## SCO3845 (Uncharacterized protein) in Streptomyces coelicolor

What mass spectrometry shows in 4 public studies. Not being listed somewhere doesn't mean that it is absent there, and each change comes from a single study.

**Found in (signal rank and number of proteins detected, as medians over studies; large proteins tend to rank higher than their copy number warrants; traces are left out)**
  cultured cells — #650 of 1900 (4 studies, 260 to 850)

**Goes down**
  Streptomyces coelicolor colonies grown on SFM agar | strain 2H1I vs wild type | 2.7-fold (n=3)
  Streptomyces coelicolor colonies grown on SFM agar | strain 9H1A vs wild type | 3.3-fold (n=3)